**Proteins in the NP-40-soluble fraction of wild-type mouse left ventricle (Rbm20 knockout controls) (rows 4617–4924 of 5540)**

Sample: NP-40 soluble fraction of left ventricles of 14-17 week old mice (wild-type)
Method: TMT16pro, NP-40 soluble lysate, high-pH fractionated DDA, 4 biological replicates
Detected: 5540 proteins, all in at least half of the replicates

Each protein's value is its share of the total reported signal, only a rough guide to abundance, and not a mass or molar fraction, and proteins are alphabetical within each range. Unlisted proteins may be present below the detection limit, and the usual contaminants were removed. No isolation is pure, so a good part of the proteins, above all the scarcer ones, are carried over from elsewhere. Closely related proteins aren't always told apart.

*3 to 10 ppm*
Aaas [P58742]: known location: nucleus and nuclear pore complex; Abcd4 [O89016]: known location: endoplasmic reticulum and lysosome; Abraxas1 [Q8BPZ8]: known location: nucleus; Aebp1 [Q640N1]: known location: secreted and cytoplasm; Akap10 [O88845]: known location: mitochondrion and membrane; Akt3 [Q9WUA6]: known location: nucleus and cytoplasm; Aldh1a2 [Q62148]: known location: cytoplasm; Alg1 [Q921Q3]: known location: endoplasmic reticulum; Ankib1 [Q6ZPS6]; Ankrd52 [Q8BTI7].
Ap1s1 [P61967]: known location: Golgi and cytoplasmic vesicle membrane; Apba3 [O88888]: known location: cytoplasm and perinuclear region; Arfrp1 [Q8BXL7]: known location: Golgi; Arhgef5 [E9Q7D5]: known location: nucleus and cytoplasm; Arid1b [E9Q4N7]: known location: nucleus; Arid4a [F8VPQ2]: known location: nucleus; Arl6 [O88848]: known location: cell projection and cilium membrane; Armcx3 [Q8BHS6]: known location: mitochondrion and cytoplasm; Arnt [P53762]: known location: nucleus; Atf7ip [Q7TT18]: known location: nucleus.
Atg13 [Q91YI1]: known location: cytoplasm and cytosol; Atg3 [Q9CPX6]: known location: cytoplasm; Atg9a [Q68FE2]: known location: preautophagosomal structure membrane and cytoplasmic vesicle; Atp6v1g1 [Q9CR51]: known location: apical cell membrane; Atp9a [O70228]: known location: early endosome membrane and recycling endosome membrane; Aup1 [P70295]: known location: endoplasmic reticulum and lipid droplet; Bag1 [Q60739]: known location: nucleus and cytoplasm; Baiap2l1 [Q9DBJ3]: known location: cytoplasm and cytoskeleton; Bin1 [O08539]: known location: nucleus and cytoplasm; Btnl9 [Q8BJE2]: known location: membrane.
C6 [E9Q6D8]: known location: secreted and target cell membrane; Calu [O35887]: known location: endoplasmic reticulum and Golgi; Camlg [P49070]: known location: endoplasmic reticulum; Casc3 [Q8K3W3]: known location: cytoplasm and perinuclear region; Ccnt1 [Q9QWV9]: known location: nucleus; Cd38 [P56528]: known location: membrane; Cd82 [P40237]: known location: cell membrane and cytoplasmic vesicle; Cd9 [P40240]: known location: cell membrane and membrane; Cdc27 [A2A6Q5]: known location: nucleus and cytoplasm; Cdk2 [P97377]: known location: cytoplasm and cytoskeleton.
Cdk4 [P30285]: known location: cytoplasm and nucleus; Cfap418 [Q3UJP5]: known location: cytoplasm and photoreceptor inner segment; Cfap97 [Q6ZPR1]; Chchd2l [B2RPU8]; Chchd7 [Q8K2Q5]: known location: mitochondrion; Chmp1a [Q921W0]: known location: cytoplasm and endosome membrane; Chmp4c [Q9D7F7]: known location: cytoplasm and cytosol; Chn1 [Q91V57]; Cln5 [Q3UMW8]: known location: lysosome and membrane; Cmc1 [Q9CPZ8]: known location: mitochondrion.
Cmtm4 [Q8CJ61]: known location: membrane; Cox14 [Q8BH51]: known location: mitochondrion; Cox18 [Q8VC74]: known location: mitochondrion; Ctps2 [P70303]; Cuedc1 [Q8R3V6]; Cyb5r4 [Q3TDX8]: known location: endoplasmic reticulum; Dad1 [P61804]: known location: endoplasmic reticulum; Dbn1 [Q9QXS6]: known location: cytoplasm and cell projection; Dgkh [D3YXJ0]: known location: cytoplasm and cell membrane; Dhfr [P00375]: known location: mitochondrion and cytoplasm.
Dhps [Q3TXU5]; Dhx35 [A2ACQ1]; Dlgap4 [B1AZP2]: known location: membrane; Dnaaf5 [B9EJR8]: known location: cytoplasm and cytoplasmic granule; Dnaaf9 [Q7TT23]; Dnajb12 [Q9QYI4]: known location: endoplasmic reticulum and nucleus; Dnajc15 [Q78YY6]: known location: mitochondrion; Dynlrb1 [P62627]: known location: cytoplasm and cytoskeleton; Ece1 [Q4PZA2]: known location: cell membrane; Eed [Q921E6]: known location: nucleus and chromosome.
Emc3 [Q99KI3]: known location: endoplasmic reticulum; Emp2 [O88662]: known location: Golgi and cell membrane; Eng [Q63961]: known location: cell membrane; Enpep [P16406]: known location: cell membrane; Eps8l2 [Q99K30]: known location: cytoplasm and cell projection; Erbin [Q80TH2]: known location: cell junction and hemidesmosome; Erlin1 [Q91X78]: known location: endoplasmic reticulum; Ermp1 [Q3UVK0]: known location: endoplasmic reticulum; Erp29 [P57759]: known location: endoplasmic reticulum and melanosome; Evl [P70429]: known location: cytoplasm and cytoskeleton.
Exd2 [Q8VEG4]: known location: mitochondrion and nucleus; Exog [Q8C163]: known location: mitochondrion; Exosc4 [Q921I9]: known location: cytoplasm and nucleus; Extl3 [Q9WVL6]: known location: endoplasmic reticulum and Golgi; F830016B08Rik [G3UWE2]; Faim [Q9WUD8]: known location: cytoplasm; Fbxl4 [Q8BH70]: known location: cytoplasm and nucleus; Fgf2 [P15655]: known location: secreted and nucleus; Fmnl2 [A2APV2]; Foxo3 [Q9WVH4]: known location: cytoplasm and cytosol.
Fryl [F8VQ05]; Fus [P56959]: known location: nucleus; Gba2 [Q69ZF3]: known location: endoplasmic reticulum and Golgi; Gfpt2 [Q9Z2Z9]; Gfus [P23591]; Gnl2 [Q99LH1]: known location: nucleus and nucleolus; Gorasp1 [Q91X51]: known location: Golgi; Gosr1 [O88630]: known location: Golgi; Gosr2 [O35166]: known location: Golgi and endoplasmic reticulum; Gpm6a [P35802]: known location: cell membrane and cell projection.
Gtf2b [P62915]: known location: nucleus and chromosome; Gtf3c3 [Q3TMP1]; H2-Q7 [P14429]: known location: membrane; Hbb-b1 [P02088]; Hcls1 [P49710]: known location: mitochondrion; Hdac4 [Q6NZM9]: known location: nucleus and cytoplasm; Hdac5 [Q9Z2V6]: known location: nucleus and cytoplasm; Ifngr1 [P15261]: known location: cell membrane; Ighv1-77 [A0A0B4J1M0]; Ighv10-1 [A0A0B4J1J6].
Ighv5-9-1 [A0A075B5Q6]; Ighv7-1 [A0A075B5S2]; Ighv7-3 [A0A075B5R2]; Igkv1-135 [A0A0B4J1H7]; Iglc2 [P01844]; Isg20l2 [Q3U1G5]: known location: nucleus and nucleolus; Itgb2 [P11835]: known location: cell membrane and membrane raft; Katnb1 [Q8BG40]: known location: cytoplasm and cytoskeleton; Kcnj5 [P48545]: known location: membrane; Kiaa2013 [Q91X21]: known location: membrane.
Klhdc2 [Q4G5Y1]: known location: nucleus; Kti12 [Q9D1R2]; Loxl2 [P58022]: known location: secreted and extracellular space; Lpgat1 [Q91YX5]: known location: endoplasmic reticulum; Lrrc10 [Q8K3W2]: known location: nucleus; Lrrc8c [Q8R502]: known location: cell membrane and endoplasmic reticulum; Lxn [P70202]: known location: cytoplasm; Lyrm7 [Q9DA03]: known location: mitochondrion; Lyz2 [P08905]: known location: secreted; Meaf6 [Q2VPQ9]: known location: nucleus and nucleolus.
Mef2a [Q60929]: known location: nucleus; Men1 [O88559]: known location: nucleus; Metap1d [Q9CPW9]: known location: mitochondrion; Mettl3 [Q8C3P7]: known location: nucleus and cytoplasm; Mical2 [Q8BML1]: known location: cytoplasm and nucleus; Miga2 [Q8BK03]: known location: mitochondrion; Minpp1 [Q9Z2L6]: known location: endoplasmic reticulum and secreted; Mkln1 [O89050]: known location: cytoplasm and cytosol; Mlip [Q5FW52]: known location: nucleus and pml body; Mmrn1 [B2RPV6]: known location: secreted.
Mrpl14 [Q9D1I6]: known location: mitochondrion; Mrps18b [Q99N84]: known location: mitochondrion; Mrto4 [Q9D0I8]: known location: nucleus and nucleolus; Mthfs [Q9D110]: known location: cytoplasm; Mtmr14 [Q8VEL2]: known location: cytoplasm; Mttp [O08601]: known location: endoplasmic reticulum and Golgi; Myh1 [Q5SX40]: known location: cytoplasm and myofibril; Myh8 [P13542]: known location: cytoplasm and myofibril; Myo10 [F8VQB6]: known location: cytoplasm and cytosol; Myof [Q69ZN7]: known location: cell membrane and nucleus.
Nat2 [P50295]: known location: cytoplasm; Naxe [Q8K4Z3]: known location: mitochondrion and secreted; Ncbp2 [Q9CQ49]: known location: nucleus and cytoplasm; Nckap1l [Q8K1X4]: known location: membrane and cytoplasm; Nek1 [P51954]: known location: nucleus and cytoplasm; Nelfe [P19426]: known location: nucleus and chromosome; Neurl2 [Q9D0S4]: known location: cytoplasm; Ngdn [Q9DB96]: known location: nucleus and nucleolus; Nherf2 [Q9JHL1]: known location: endomembrane system and nucleus; Nhp2 [Q9CRB2]: known location: nucleus and nucleolus.
Nod1 [Q8BHB0]: known location: cell membrane and apical cell membrane; Nosip [Q9D6T0]: known location: cytoplasm and nucleus; Nr1d1 [Q3UV55]: known location: nucleus and cytoplasm; Nsd3 [Q6P2L6]: known location: nucleus and chromosome; Nuak1 [Q641K5]: known location: nucleus and cytoplasm; Nudt17 [Q9CWD3]; Nup160 [Q9Z0W3]: known location: nucleus and nuclear pore complex; Nup43 [P59235]: known location: chromosome and centromere; Nvl [Q9DBY8]: known location: nucleus and nucleolus; Nxn [P97346]: known location: cytoplasm and cytosol.
Ogfod1 [Q3U0K8]: known location: cytoplasm and nucleus; Ig kappa chain V-VI region XRPC 44 (P01675); Paox [Q8C0L6]: known location: peroxisome and cytoplasm; Pcdh7 [A0A0A6YY83]; Pdcl3 [Q8BVF2]: known location: cytoplasm and perinuclear region; Pde6d [O55057]: known location: cytoplasm and cytosol; Pdlim3 [O70209]: known location: cytoplasm and myofibril; Pdss1 [Q33DR2]: known location: mitochondrion; Pdzd2 [E9Q1M1]; Pex26 [Q8BGI5]: known location: peroxisome.
Pigt [Q8BXQ2]: known location: endoplasmic reticulum; Pikfyve [Q9Z1T6]: known location: endosome membrane and early endosome membrane; Pip4k2a [O70172]: known location: cell membrane and nucleus; Pip4p1 [Q3TWL2]: known location: late endosome membrane and lysosome; Pip5k1c [O70161]: known location: cell membrane and endomembrane system; Pir [Q9D711]: known location: nucleus and cytoplasm; Pla2g4e [Q50L42]: known location: cytoplasm and cytosol; Plscr3 [Q9JIZ9]: known location: mitochondrion and nucleus; Pnn [O35691]: known location: nucleus and cell junction; Pofut1 [Q91ZW2]: known location: endoplasmic reticulum.
Polr2c [P97760]: known location: nucleus; Polr3a [B2RXC6]; Polr3c [Q9D483]: known location: nucleus; Pop1 [Q8K205]; Ppil1 [Q9D0W5]: known location: nucleus; Ppm1h [Q3UYC0]: known location: nucleus and cytoplasm; Ppp6r1 [Q7TSI3]: known location: cytoplasm; Praf2 [Q9JIG8]: known location: endosome membrane; Prickle1 [Q3U5C7]: known location: nucleus and cytoplasm; Pros1 [Q08761]: known location: secreted.
Prpf18 [Q8BM39]: known location: nucleus; Prpf38b [Q80SY5]: known location: nucleus; Ptma [P26350]: known location: nucleus; Ptpn21 [Q62136]: known location: cytoplasm and cytoskeleton; Pum2 [Q80U58]: known location: cytoplasm and cytoplasmic granule; Pus10 [Q9D3U0]: known location: nucleus and cytoplasm; Pus7l [Q8CE46]; Pyhin1 [Q8BV49]: known location: nucleus; Uncharacterized protein KIAA0930 homolog (Q3UE31); Protein C3orf33 homolog (Q8BN57): known location: membrane.
Rab11fip3 [Q8CHD8]: known location: recycling endosome membrane and cytoplasm; Rab23 [P35288]: known location: cell membrane and cytoplasm; Rab34 [Q64008]: known location: cytoplasm and Golgi; Rab3d [P35276]: known location: cell membrane; Rabac1 [Q9Z0S9]: known location: cell membrane and cytoplasm; Rabl3 [Q9D4V7]; Rad23b [P54728]: known location: nucleus and cytoplasm; Rarres2 [Q9DD06]: known location: secreted; Rbks [Q8R1Q9]: known location: cytoplasm and nucleus; Rbm12 [Q8R4X3]: known location: nucleus.
Rbm27 [Q5SFM8]: known location: cytoplasm and nucleus; Rbm6 [S4R1W5]; Rbpms [Q9WVB0]: known location: nucleus and cytoplasm; Retreg1 [Q8VE91]: known location: Golgi and endoplasmic reticulum; Retreg3 [Q9CQV4]: known location: endoplasmic reticulum; Retsat [Q64FW2]: known location: endoplasmic reticulum; Rfc3 [Q8R323]: known location: nucleus; Rhob [P62746]: known location: late endosome membrane and cell membrane; Rif1 [Q6PR54]: known location: nucleus and chromosome; Rimoc1 [Q8BR90]: known location: cytoplasm and cytosol.
Rnf7 [Q9WTZ1]: known location: cytoplasm and nucleus; Rpp30 [O88796]: known location: nucleus and nucleolus; Rtkn [Q8C6B2]; Sap130 [Q8BIH0]: known location: nucleus; Scaf4 [Q7TSH6]: known location: nucleus; Sec61a2 [Q9JLR1]: known location: endoplasmic reticulum; Septin10 [Q8C650]: known location: cytoplasm and cytoskeleton; Serinc1 [Q9QZI8]: known location: endoplasmic reticulum; Sgce [O70258]: known location: cell membrane and sarcolemma; Sgk3 [Q9ERE3]: known location: cytoplasmic vesicle and early endosome.
Sh3bgrl3 [Q91VW3]: known location: cytoplasm and cytosol; Shtn1 [Q8K2Q9]: known location: perikaryon and cell projection; Skic8 [Q9ERF3]: known location: nucleus and cytoplasm; Slc39a7 [Q31125]: known location: endoplasmic reticulum and Golgi; Slco3a1 [Q8R3L5]: known location: basolateral cell membrane and apical cell membrane; Smc2 [Q8CG48]: known location: nucleus and cytoplasm; Smc5 [Q8CG46]: known location: nucleus and chromosome; Smc6 [Q924W5]: known location: nucleus and chromosome; Smg9 [Q9DB90]; Smpd4 [Q6ZPR5]: known location: endoplasmic reticulum and Golgi.
Smurf2 [A2A5Z6]: known location: nucleus and cytoplasm; Snrpd3 [P62320]: known location: cytoplasm and cytosol; Snx18 [Q91ZR2]: known location: endomembrane system and endosome membrane; Spryd7 [Q3TFQ1]; Stag2 [O35638]: known location: nucleus and chromosome; Steap4 [Q923B6]: known location: cell membrane and Golgi; Steep1 [Q8VDP2]: known location: cytoplasm and endoplasmic reticulum; Ston1 [Q8CDJ8]: known location: cytoplasm and membrane; Stx6 [Q9JKK1]: known location: Golgi and recycling endosome membrane; Surf4 [Q64310]: known location: endoplasmic reticulum and Golgi.
Surf6 [P70279]: known location: nucleus and nucleoplasm; Synpo [Q8CC35]: known location: cytoplasm and cytoskeleton; Syt1 [P46096]: known location: cytoplasmic vesicle and secretory vesicle membrane; Tab1 [Q8CF89]: known location: cytoplasm and cytosol; Tamalin [Q9JJA9]: known location: cytoplasm and perinuclear region; Tatdn1 [Q6P8M1]: known location: nucleus; Tbc1d10b [Q8BHL3]: known location: cytoplasm; Tbc1d8b [A3KGB4]: known location: cytoplasm and cytosol; Tbx20 [Q9ES03]: known location: nucleus; Tdrd7 [Q8K1H1]: known location: cytoplasm.
Tecrl [Q8BFZ1]: known location: membrane and endoplasmic reticulum; Thbd [P15306]: known location: membrane; Thbs4 [Q9Z1T2]: known location: endoplasmic reticulum and sarcoplasmic reticulum; Thoc3 [Q8VE80]: known location: nucleus; Timm23 [Q9WTQ8]: known location: mitochondrion; Timm9 [Q9WV98]: known location: mitochondrion; Tmed3 [Q78IS1]: known location: endoplasmic reticulum and Golgi; Tmem135 [Q9CYV5]: known location: mitochondrion and peroxisome; Tmem160 [Q9D938]: known location: mitochondrion; Tmem223 [Q9CQE2]: known location: mitochondrion.
Tor1a [Q9ER39]: known location: endoplasmic reticulum and nucleus; Traf6 [P70196]: known location: cytoplasm and cell cortex; Trim2 [Q9ESN6]: known location: cytoplasm; Trim21 [Q62191]: known location: cytoplasm and cytoplasmic vesicle; Trip4 [Q9QXN3]: known location: nucleus and cytoplasm; Tsc22d2 [E9Q7M2]; Uimc1 [Q5U5Q9]: known location: nucleus; Vrk3 [Q8K3G5]: known location: nucleus and cytoplasm; Wdfy2 [Q8BUB4]: known location: endosome and early endosome; Whr1 [Q9JHN8]: known location: nucleus.
Wrnip1 [Q91XU0]: known location: nucleus and cytoplasm; Wwox [Q91WL8]: known location: cytoplasm and nucleus; Xpo5 [Q924C1]: known location: nucleus and cytoplasm; Ybey [Q8CAV0]; Ybx2 [Q9Z2C8]: known location: cytoplasm and nucleus; Yeats4 [Q9CR11]: known location: nucleus; Zc3h14 [Q8BJ05]: known location: nucleus; Zc3h7a [E9PWW6]; Zdhhc17 [Q80TN5]: known location: Golgi and cytoplasmic vesicle membrane; Zeb2 [Q9R0G7]: known location: nucleus and chromosome.
Zfand6 [Q9DCH6]: known location: cytoplasm; Zfp41 [Q02526]: known location: nucleus; Zftraf1 [P0DW87]: known location: cytoplasm and perinuclear region; Zhx2 [Q8C0C0]: known location: nucleus; Zmynd8 [A2A484]; Znf652 [Q5DU09]: known location: nucleus; Znf771 [Q8BJ90]: known location: nucleus; Zscan26 [Q5RJ54]: known location: nucleus.